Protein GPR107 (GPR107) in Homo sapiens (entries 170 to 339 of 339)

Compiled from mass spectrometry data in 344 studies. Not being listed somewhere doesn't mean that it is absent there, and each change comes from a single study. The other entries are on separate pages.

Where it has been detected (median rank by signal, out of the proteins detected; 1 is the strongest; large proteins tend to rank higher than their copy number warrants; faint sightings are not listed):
- HEK293T cells [#4400 of 7800 (9 studies, middle half 4100 to 5000)]
- SNU-423 cells [#4000 of 6600 (1 study)]
- BT-549 cells [#3800 of 5900 (2 studies, 3100 to 4500)]
- iPSC-derived neuronal cells [#4400 of 7600 (1 study)]
- induced pluripotent stem cells [#4400 of 7900 (10 studies, middle half 4300 to 4800)]
- OECM-1 cells [#4100 of 6700 (1 study)]
- Jurkat cells [#4600 of 8400 (3 studies, 4100 to 5200)]
- fibroblasts [#4300 of 7200 (2 studies, 4100 to 4500)]
- embryoid bodies [#4900 of 9500 (1 study)]
- iPSC-derived myoblasts [#3800 of 5700 (1 study)]
- iPSC-derived endothelial cells [#4100 of 6700 (1 study)]
- adrenal gland [#4000 of 6300 (1 study)]
- HT-1080 cells [#4700 of 8500 (2 studies, 4600 to 4800)]
- anterior lens capsule [#3800 of 5500 (1 study)]
- SW620 cells [#4500 of 7900 (1 study)]
- bronchial epithelial cells (Homo sapiens with Severe acute respiratory syndrome-related coronavirus) [#3800 of 5400 (1 study)]
- HFFF-TERT fibroblasts (Homo sapiens with Vaccinia virus) [#4300 of 6900 (2 studies, 3800 to 4700)]
- gastric cancer cell lines [#4400 of 7500 (1 study)]
- kidney tubular epithelial cells [#4900 of 9200 (1 study)]
- Hep3B2.1-7 cells [#4200 of 6600 (1 study)]
- HFFF-TERT fibroblasts [#4300 of 6900 (2 studies, 3900 to 4700)]
- Huh7 cells (Homo sapiens with Severe acute respiratory syndrome coronavirus 2) [#4500 of 7600 (1 study)]
- iPSC-derived midbrain dopaminergic neurons [#4300 of 6800 (2 studies, 4000 to 4500)]
- MDA-MB-231-LM2 cells [#3900 of 5600 (1 study)]
- A431 cells [#4700 of 8000 (2 studies, 3800 to 5500)]
- A375R cells [#3900 of 5600 (1 study)]
- PL-21 cells [#4000 of 5700 (1 study)]
- H460 cells [#4300 of 6500 (1 study)]
- MIA PaCa-2 cells [#4400 of 7000 (3 studies, 4000 to 5800)]
- liver metastasis [#4500 of 7000 (1 study)]
- synovial membrane [#4400 of 7000 (1 study)]
- T-ALL cells [#4600 of 7500 (1 study)]
- liver spheroids [#4100 of 5900 (1 study)]
- peripheral blood mononuclear cells [#4300 of 6500 (2 studies, 4200 to 4400)]
- umbilical vein endothelial cells [#4200 of 6200 (2 studies, 4000 to 4400)]
- A549-ACE2 cells [#4300 of 6300 (1 study)]
- pericytes [#4300 of 6500 (1 study)]
- WM239A cells [#4600 of 7200 (1 study)]
- fibroblasts (Homo sapiens with human cytomegalovirus) [#4400 of 6600 (1 study)]
- LS1034 cells [#4800 of 7900 (1 study)]
- proximal tubular epithelial cells [#4300 of 6400 (1 study)]
- SNU-C5 cells [#4800 of 8000 (1 study)]
- embryonic stem cells [#4900 of 8100 (4 studies, 4100 to 5000)]
- A549-ACE2 cells (Homo sapiens with Severe acute respiratory syndrome coronavirus 2) [#4300 of 6300 (1 study)]
- CD4+ T cells [#4800 of 7700 (1 study)]
- MCF10A cells [#4700 of 7300 (4 studies, 4100 to 5100)]
- melanoma cells [#4700 of 7400 (1 study)]
- Caco-2 cells (Homo sapiens with Severe acute respiratory syndrome coronavirus 2) [#4700 of 7400 (1 study)]
- Caco-2 cells [#4700 of 7400 (1 study)]
- OPM-2 cells [#5000 of 8100 (1 study)]
- MDA-MB-231 cells [#4600 of 7000 (7 studies, 1200 to 4900)]
- A673 cells [#4400 of 6300 (1 study)]
- MM.1S cells [#4600 of 6800 (3 studies, 3700 to 5300)]
- AML cells [#4500 of 6600 (1 study)]
- SNU-C5 cells (Homo sapiens with Escherichia coli) [#5300 of 9100 (1 study)]
- pancreatic tumor [#5100 of 8200 (2 studies, 4300 to 5900)]
- SUM159PT cells [#4800 of 7200 (1 study)]
- skin tumor [#4500 of 6500 (1 study)]
- MDA-MB-468 cells [#5900 of 11000 (1 study)]
- prefrontal cortex [#5200 of 8500 (1 study)]
- KBM-7 cells [#5000 of 7500 (1 study)]
- microglia [#4900 of 7200 (1 study)]
- DAOY cells [#4800 of 7000 (1 study)]
- SK-N-BE(2) cells [#5000 of 7600 (1 study)]
- foreskin fibroblasts [#4900 of 7200 (1 study)]
- KYSE-270 cells [#5300 of 8300 (1 study)]
- OCI-Ly1 cells [#5300 of 7900 (1 study)]
- 1321N1 cells [#6200 of 11000 (1 study)]
- ARPE-19 cells [#5400 of 8300 (1 study)]
- valve interstitial cells [#5300 of 7600 (1 study)]
- SW1463 cells [#5600 of 8600 (1 study)]
- TT cells [#5500 of 8100 (1 study)]
- lung [#6100 of 9800 (2 studies, 5400 to 6700)]
- LP-1 cells [#5600 of 8100 (1 study)]
- MEL202 R625G-DEG cells [#5500 of 7900 (1 study)]
- NALM-6 cells [#5600 of 8100 (1 study)]
- LS180 cells [#6500 of 11000 (1 study)]
- COR-L24 cells [#5800 of 8500 (1 study)]
- lentoid bodies [#6100 of 8700 (1 study)]

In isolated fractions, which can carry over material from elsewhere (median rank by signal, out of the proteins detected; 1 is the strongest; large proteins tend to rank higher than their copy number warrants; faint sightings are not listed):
- induced pluripotent stem cells, mitochondria-enriched membranes [#470 of 3300 (1 study)]
- A549 cells, late endosomes (Homo sapiens with Influenza A virus) [#1200 of 7200 (1 study)]
- ARPE-19 cells, late endosomes [#700 of 2400 (1 study)]
- metastatic melanoma tissue, extracellular vesicles [#1100 of 6000 (1 study)]
- A549 cells, early endosomes (Homo sapiens with Influenza A virus) [#1500 of 7400 (1 study)]
- neuroblastoma xenograft, plasma membrane [#1200 of 4300 (1 study)]

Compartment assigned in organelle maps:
- Golgi apparatus, including endosome and lysosome [HCC827 cells, MCF7 cells, NCI-H322 cells, U251 cells]
- golgi apparatus [HEK293 cells, SGBS adipocytes, CFBE41o- cells]
- plasma membrane [THP-1 cells]

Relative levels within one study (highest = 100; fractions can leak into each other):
- prostate cancer cell lines 100, upper aerodigestive tract cancer cell lines 79, bone cancer cell lines 78, kidney cancer cell lines 74, down to haematopoietic and lymphoid cancer cell lines 38
- HCC1419 cells 100, T47D cells 91, MCF7 cells 80, BT-20 cells 80, down to HCC1143 cells 48
- G-361 cells 100, SK-MEL-3 cells 62, RPMI-7951 cells 42, SH-4 cells 36, down to SK-MEL-1 cells 23
- CAL-33 cells 100, SK-N-AS cells 99, HEK293T cells 39, Jurkat cells 36
- MCF7 cells 100, LPS141 cells 82, BLM cells 62, SK-MEL-147 cells 56, down to K562 cells 33
- AsPC-1 cells 100, SW1990 cells 70, Panc 10.05 cells 70, MIA PaCa-2 cells 35, down to HPAC cells 10

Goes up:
- vemurafenib (24 h) vs untreated, in human A375 melanoma cells: 2.5-fold (n=3)
- CR-1-31-B (10 nM, 36 h) vs DMSO, in human A375 melanoma cells: 1.8-fold (n=4)
- CR-1-31-B (10 nM, 36 h) vs DMSO, in BRAF-inhibitor-resistant human A375R melanoma cells selected with PLX4032: 1.6-fold (n=4)
- FBL knockdown vs scrambled control, 96 h, in cultured human cells: 1.3-fold (n=3)
- chloroquine vs untreated, in human Hap1 cells: 1.6-fold (n=2)
- chloroquine vs untreated, both DDI2 knockout, in human Hap1 cells: 1.3-fold (n=2)
- LYSET knockout vs wild type, in lysosomes purified from human HEK293T cells: 9.9-fold (n=3)
- vaccinia virus infection (18 h) vs mock, in human HFFF-TERT fibroblasts, cell-surface glycoprotein enrichment: 9.6-fold (n=2)
- Torin2 (24 h) vs DMSO, in human HMC3 microglial cells: 1.5-fold (n=3)
- PHD2 and GSTP1 double knockout vs control, in human HT29 colorectal cancer cells: 1.6-fold (n=3)
- induced hepatocytes vs iPSCs, both control, in induced hepatocytes differentiated from human iPSCs in culture vs human induced pluripotent stem cells: 2.6-fold (n=5)
- day 1 vs day 0 of neuronal differentiation, in H9 human embryonic stem cells differentiating into induced neurons by NGN2 induction: 1.4-fold (n=2)
- day 2 vs day 0 of neuronal differentiation, in H9 human embryonic stem cells differentiating into induced neurons by NGN2 induction: 1.7-fold (n=2)
- day 4 vs day 0 of neuronal differentiation, in H9 human embryonic stem cells differentiating into induced neurons by NGN2 induction: 1.5-fold (n=2)
- day 6 vs day 0 of neuronal differentiation, in H9 human embryonic stem cells differentiating into induced neurons by NGN2 induction: 1.4-fold (n=2); this study has 3 more such comparisons
- ATG12 knockout vs wild type, in human H9 embryonic stem cell-derived induced neurons at day 20 of differentiation: 1.4-fold (n=4)
- day 7 of neuronal induction vs undifferentiated iPSCs, in human iPSC-derived cells carrying doxycycline-inducible NGN2, cultured feeder-free: 2.2-fold (n=3)
- day 14 of neuronal induction vs undifferentiated iPSCs, in human iPSC-derived cells carrying doxycycline-inducible NGN2, cultured feeder-free: 2.7-fold (n=3)
- JC polyomavirus infection (day 21) vs mock infection, in small extracellular vesicles from the supernatant of human iPSC-derived astrocytes: 2.1-fold (n=4)
- day 7 of neuronal differentiation vs undifferentiated iPSCs, in human KOLF2.1J iPSCs differentiated into neurons in culture: 1.8-fold (n=5)
- day 10 of neuronal differentiation vs undifferentiated iPSCs, in human KOLF2.1J iPSCs differentiated into neurons in culture: 1.9-fold (n=5)
- day 14 of neuronal differentiation vs undifferentiated iPSCs, in human KOLF2.1J iPSCs differentiated into neurons in culture: 1.7-fold (n=5)
- day 5 vs day 0 of doxycycline-induced NGN3 differentiation, in human NGN3-inducible iPSC-derived neurons (NGN3m line) differentiated in culture: quantified only in Day 5 (n=3)
- day 4 of differentiation vs day 0 iPSCs, in human Ff-I01 iPSCs differentiated into hepatocyte-like cells in 2D culture: 1.5-fold (n=2)
- day 7 of differentiation vs day 0 iPSCs, in human Ff-I01 iPSCs differentiated into hepatocyte-like cells in 2D culture: 2.1-fold (n=3)
- day 9 of differentiation vs day 0 iPSCs, in human Ff-I01 iPSCs differentiated into hepatocyte-like cells in 2D culture: 2-fold (n=3)
- day 11 of differentiation vs day 0 iPSCs, in human Ff-I01 iPSCs differentiated into hepatocyte-like cells in 2D culture: 2.3-fold (n=3); this study has 3 more such comparisons
- pitavastatin (24 h) vs DMSO, in BRAF-inhibitor resistant cells, in human K029A melanoma cells: 1.4-fold (n=3)
- CDS2 knockout vs control sgRNA, in human K562 leukemia cells: 1.9-fold (n=4)
- ATP6V1E1 knockdown vs non-targeting control, in lysosomes isolated by Lyso-IP from human K562 CRISPRi cells (total lysosomal extract): 2.9-fold (n=3)
- hepatocellular carcinoma tumor vs adjacent non-tumor tissue, in liver tissue from patients with hepatocellular carcinoma: 1.8-fold (n=124)
- hepatocellular carcinoma tumor vs adjacent non-tumorous liver, in immune cell-depleted cell pellets (tumor, hepatocyte and stromal cells) from liver tissue of patients with hepatocellular carcinoma: 2.5-fold (n=29)
- 10 nM R1881 vs ethanol vehicle, in human LNCaP cells grown in charcoal-stripped serum medium: 1.9-fold (n=3)
- compound T (48 h) vs DMSO, in human LNCaP cells: 1.5-fold (n=3)
- tamoxifen-resistant (TAMR) vs parental, both serum-starved and unstimulated, in human MCF7 breast cancer cells: 1.5-fold (n=3)
- tamoxifen-resistant (TAMR) cells with 4-hydroxytamoxifen vs parental cells in normal medium, in human MCF7 breast cancer cells: 1.7-fold (n=3)
- palbociclib (7 days) vs DMSO, in serum-containing medium, in human MDA-MB-231 breast cancer cells: 1.4-fold (n=2)
- IGF1 supplementation vs none, day 5 of differentiation, in primary human myotubes differentiated in culture from skeletal muscle myoblasts in serum-free medium: 2.2-fold (n=4)
- day 10 vs day 1 of differentiation, without IGF1, in primary human myotubes differentiated in culture from skeletal muscle myoblasts in serum-free medium: 1.7-fold (n=4)
- day 10 vs day 1 of differentiation, with IGF1, in primary human myotubes differentiated in culture from skeletal muscle myoblasts in serum-free medium: 2.4-fold (n=4)
- DOT1L inhibitor plus EZH2 inhibitor vs DMSO, in human OCI-Ly18 diffuse large B cell lymphoma cells: 1.8-fold (n=4)
- JWJ-01-306 (5 days) vs DMSO, in human pancreatic ductal adenocarcinoma cells: 2-fold (n=3)
- sotorasib plus JWJ-01-306 vs sotorasib alone (5 days), in human pancreatic ductal adenocarcinoma cells: 1.8-fold (n=3)
- palbociclib 6 days vs 2 days, in human RPE1 cells arrested in G1 with palbociclib: 1.3-fold (n=3)
- palbociclib alone (enlarged) vs palbociclib plus Torin1 for 6 days, in human RPE1 cells arrested in G1 with palbociclib: 1.3-fold (n=3)
- 10 µM TBBPA vs DMSO (8 days), in in vitro differentiated human SGBS adipocytes: 1.8-fold (n=4)
- heterozygous USP7 knockout vs wild type, undifferentiated, in human SH-SY5Y neuroblastoma cells: 1.8-fold (n=3)
- retinoic acid in 10% FBS for 6 days vs undifferentiated, in human SH-SY5Y neuroblastoma cells: 4.1-fold (n=3)
- retinoic acid then retinoic acid plus TPA in 10% FBS for 6 days vs undifferentiated, in human SH-SY5Y neuroblastoma cells: 3.2-fold (n=3)
- differentiation for 10 days vs undifferentiated, wild type, in human SH-SY5Y neuroblastoma cells: 1.6-fold (n=3)
- acidic pH 6.4 vs pH 7.4, both in hypoxia, in human SW1222 colorectal cancer cells: 2-fold (n=3)
- temozolomide for 6 days vs untreated, in human U251 glioblastoma cells under continuous temozolomide treatment: 1.6-fold (n=5)

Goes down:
- 22Rv1 prostate cancer cells vs benign RWPE-1 cells, both in MEM, in human 22Rv1 prostate cancer cells vs human RWPE-1 benign prostate epithelial cells: 2.3-fold (n=3)
- SARS-CoV-2 infection vs mock, in primary human brain astrocytes cultured from healthy cortical tissue: 1.4-fold (n=3)
- prototypic OROV BeAn infection vs mock, in brain organoids derived from human induced pluripotent stem cells: 1.7-fold (n=3)
- NDUFA8 knockout vs wild type, in human HEK293T cells: 2.8-fold (n=3)
- HNF4A DNA-binding domain deletion vs wild type, at day 9, in hepatic progenitor cells (day 9 of differentiation) derived from human embryonic stem cells: 2.2-fold (n=4)
- PC3 prostate cancer cells vs benign RWPE-1 cells, both in MEM, in human PC3 prostate cancer cells vs human RWPE-1 benign prostate epithelial cells: 1.7-fold (n=3)
- SW620 vs SW480 cells, in human SW620 colorectal adenocarcinoma cells vs human SW480 colorectal adenocarcinoma cells: 1.3-fold (n=3)
- reconditioning with whole blood vs decellularized, in tissue-engineered human veins: 1.6-fold (n=15)

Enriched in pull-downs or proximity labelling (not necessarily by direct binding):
- x-alk-IAA probe with UV vs DMSO vehicle, in neutravidin pull-downs of clicked probe-labeled proteins from human epithelial cancer cells: quantified only in x-alk-IAA UV (n=4)
- x-alk-IAA probe with UV vs without UV, in neutravidin pull-downs of clicked probe-labeled proteins from human epithelial cancer cells: quantified only in x-alk-IAA UV (n=4)
- x-alk-TA probe with UV vs without UV, in neutravidin pull-downs of clicked probe-labeled proteins from human epithelial cancer cells: quantified only in x-alk-TA UV (n=4)
- FAM134B BiCAP pull-down vs control vector pull-down, in anti-GFP BiCAP pull-downs from human HEK293T cells co-expressing V1 and V2 constructs: quantified only in FAM134B (n=3)
- mEGFP-SEC22B pull-down vs mEGFP alone pull-down, in GFP-Trap pull-downs from lentivirally transduced human HUVECs: quantified only in SEC22B-GFP (n=3)
- probe 1 vs Navtemadlin alone without probe, in streptavidin-enriched proteins from human SJSA-1 cells photo-crosslinked with clickable probes: quantified only in Probe 1 (n=4)
- probe 2 vs Navtemadlin alone without probe, in streptavidin-enriched proteins from human SJSA-1 cells photo-crosslinked with clickable probes: quantified only in Probe 2 (n=4)
- OP-1 probe (10 µM) vs null probe (20 µM), in biotin-azide Neutravidin pull-downs of photo-crosslinked probe-labelled proteins from human SJSA-1 cells: quantified only in OP-1 probe (n=4)
- probe PP-2 vs parent compound without probe, in biotin-neutravidin enrichments of photo-crosslinked, clicked proteins from human SJSA-1 osteosarcoma cells: quantified only in probe (n=4)
- GFP-FAM134B pull-down vs GFP alone, in anti-GFP pull-downs from human U2OS cells: quantified only in FAM134B DMSO (n=3)

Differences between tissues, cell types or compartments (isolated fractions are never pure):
- membrane/organelle fraction vs cytosol, resting cells, in Homo sapiens CD4+ T cells: 3.4-fold higher (n=3)
- isolated cerebral vessels vs bulk cortical tissue, in cortical brain tissue of healthy adult humans: 3-fold higher (n=4)
- microsomes vs cell lysate, in human HEK293T cells expressing cleavable epitope-tagged SEC61b: 3.1-fold higher (n=3)
- hepatic stellate cells vs hepatocytes, in Homo sapiens: 2.4-fold higher (n=3)
- hiPS cells vs HEK293 cells, both carrying inducible KRAB-dCas9, in Homo sapiens: 9.1-fold higher (n=3)
- neurites vs somata, wild-type ZNF804A, in Homo sapiens iPSC-derived cortical neurons: 1.9-fold lower (n=5)